# rodZ Cytoskeleton protein RodZ in Escherichia coli

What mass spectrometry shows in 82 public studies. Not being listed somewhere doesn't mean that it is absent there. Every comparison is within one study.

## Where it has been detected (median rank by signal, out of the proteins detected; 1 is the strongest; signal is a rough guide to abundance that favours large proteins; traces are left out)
- cultured cells (Escherichia coli with Piromyces finnis); no. 350 of 1600 (1 study)
- cultured cells (Escherichia coli with Escherichia virus T7); no. 500 of 2700 (1 study)
- biofilm; no. 560 of 2100 (2 studies, 480 to 640)
- cultured cells; no. 540 of 1700 (67 studies, middle half 430 to 670)
- cultured cells (Escherichia coli with Escherichia phage hildybeyeler); no. 660 of 2400 (1 study)
- cultured cells (Escherichia coli with Eggerthella lenta); no. 710 of 1300 (1 study)
- adhered cells; no. 690 of 1000 (1 study)
- biofilm (Proteus mirabilis with Escherichia coli); no. 1600 of 5300 (1 study)
- biofilm (Proteus mirabilis with Escherichia coli with Enterococcus faecalis); no. 2000 of 5700 (1 study)
- SNU-C5 cells (Homo sapiens with Escherichia coli); no. 6300 of 9100 (1 study)

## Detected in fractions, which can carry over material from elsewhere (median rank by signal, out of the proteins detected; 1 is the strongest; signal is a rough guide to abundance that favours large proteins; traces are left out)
- cultured cells, Tris/SDS-soluble fraction; no. 62 of 650 (1 study)
- cultured cells, membrane vesicles, gradient fraction 5; no. 170 of 2000 (1 study)
- cultured cells, outer membrane; no. 78 of 400 (1 study)
- cultured cells, membrane vesicles, gradient fraction 4; no. 180 of 2000 (1 study)
- cultured cells, membranes; no. 170 of 1600 (2 studies, 97 to 240)
- cultured cells, membrane vesicles, gradient fraction 6; no. 190 of 2000 (1 study)
- cultured cells, membrane vesicles, gradient fraction 3; no. 190 of 1600 (1 study)
- cultured cells, membrane vesicles, gradient fraction 7; no. 220 of 2000 (1 study)
- cultured cells, 50S ribosomal particles; no. 150 of 860 (1 study)
- cultured cells, 40S particles; no. 170 of 1000 (1 study)
- cultured cells, Tris/Triton X-100-soluble fraction; no. 160 of 820 (1 study)
- cultured cells, insoluble fraction; no. 290 of 2000 (2 studies, 210 to 360)
- cultured cells, membrane vesicles, gradient fraction 11; no. 280 of 1900 (1 study)
- cultured cells, 20S particles; no. 230 of 1100 (1 study)
- cultured cells, membrane vesicles; no. 270 of 1500 (1 study)
- cultured cells, membrane vesicles, gradient fraction 8; no. 310 of 2000 (1 study)
- cultured cells, inclusion bodies; no. 250 of 1100 (1 study)
- cultured cells, 30S ribosomal particles; no. 240 of 1000 (1 study)
- cultured cells, protein aggregates; no. 610 of 2400 (1 study)

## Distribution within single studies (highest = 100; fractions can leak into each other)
- fractions of cultured cells: membrane vesicles, gradient fraction 4 100, membrane vesicles, gradient fraction 5 93, membrane vesicles, gradient fraction 3 83, membrane vesicles, gradient fraction 6 82, down to membrane vesicles 51
- fractions of cultured cells: Tris/SDS-soluble fraction 100, Tris/Triton X-100-soluble fraction 47

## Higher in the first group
- periplasmic hGH production (DsbA signal peptide) vs empty vector [Escherichia coli W3110 Δrha cells carrying a rhamnose-inducible expression vector, grown in LB]: 2-fold (n=3)
- periplasmic hGH production (Hbp signal peptide) vs empty vector [Escherichia coli W3110 Δrha cells carrying a rhamnose-inducible expression vector, grown in LB]: 1.7-fold (n=3)
- periplasmic hGH production (OmpA signal peptide) vs empty vector [Escherichia coli W3110 Δrha cells carrying a rhamnose-inducible expression vector, grown in LB]: 2.2-fold (n=3)
- 90 min outgrowth vs stationary phase (0 min) [Escherichia coli K-12 cells growing in LB]: 2.3-fold (n=2)
- sdsR deletion vs wild type [Escherichia coli K-12 MG1655 cells grown in Gutnick minimal medium and nitrogen-starved for 24 h]: 1.5-fold (n=3)
- nitroxoline-resistant mutant M7 vs wild type [Escherichia coli ATCC 25922 grown to early stationary phase in Mueller-Hinton broth]: 1.5-fold (n=4)
- tusA deletion vs wild type [Escherichia coli BW25113 cells grown anaerobically in LB with nitrate]: 1.5-fold (n=3)
- evolved clones after 18 rounds of adaptive evolution vs starting unevolved strain [engineered fermentation-deficient Escherichia coli CM15 strain expressing the rBOX fatty-alcohol pathway, grown on glucose in M9 medium]: 2.1-fold (n=3)
- EPEC-0 infection (2 h) vs uninfected [human SNU-C5 colorectal cancer cells]: 5.3-fold (n=2)
- EPEC-1 infection (2 h) vs uninfected [human SNU-C5 colorectal cancer cells]: 29-fold (n=2)
- EPEC-2 infection (2 h) vs uninfected [human SNU-C5 colorectal cancer cells]: 23-fold (n=2)
- EPEC-1 TirAA infection (2 h) vs uninfected [human SNU-C5 colorectal cancer cells]: 33-fold (n=2)

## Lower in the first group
- hfq deletion vs wild type [Escherichia coli K-12 MG1655 cells grown in Gutnick minimal medium and nitrogen-starved for 24 h]: 1.4-fold (n=3)
- 0.95 mM glyphosate added at 4 h (acute) vs vehicle control [Escherichia coli K-12 MG1655 cultures in minimal medium]: 1.6-fold (n=3)

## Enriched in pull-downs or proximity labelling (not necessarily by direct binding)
- SecY-SPA pull-down vs control pull-down [anti-FLAG pull-downs of peptidisc-reconstituted membrane proteome from Escherichia coli K-12 cells]: 2.1-fold (n=3)
- DXPS-ABP 1 adduct pull-down vs biotin control [pull-downs from Escherichia coli MG1655 lysate with immobilized DXPS-ABP 1 adducts]: 2.1-fold (n=3, technical repeats)